Metabolites identified in Komagataella phaffii yeast cells by reverse-phase LC-MS/MS

Komagataella phaffii, formerly known as Pichia pastoris, is a methylotrophic yeast widely used to produce recombinant proteins. Metabolites extracted from cultured cells were separated by reverse-phase liquid chromatography and fragmented on a high-resolution Orbitrap instrument in positive ion mode. Compounds were named by matching their fragment spectra to reference libraries, so the list covers only molecules that ionize and fragment well under these conditions.

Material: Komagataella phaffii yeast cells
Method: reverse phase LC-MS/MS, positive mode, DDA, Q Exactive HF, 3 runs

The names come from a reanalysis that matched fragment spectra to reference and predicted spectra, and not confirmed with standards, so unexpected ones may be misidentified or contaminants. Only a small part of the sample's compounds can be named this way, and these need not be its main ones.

name,runs identified in
Arginine,3/3
Argininosuccinic acid,3/3
CDP-choline,3/3
Citric acid,3/3
Citrulline,3/3
Glutamic acid,3/3
Histidinol,3/3
Methionine,3/3
Methionine sulfoxide,3/3
N-Acetylglutamic acid,3/3
Pantothenic acid,3/3
S-Adenosylhomocysteine,3/3
Aspartic acid,2/3

Several intermediates of arginine biosynthesis and the urea-cycle-like branch were matched: N-acetylglutamic acid, citrulline, argininosuccinic acid and arginine, along with their precursor glutamic acid. Methionine and S-adenosylhomocysteine point to methyl-cycle activity, and histidinol is a late intermediate of histidine synthesis. Methionine sulfoxide can form by oxidation during sample handling, so its level in living cells is uncertain.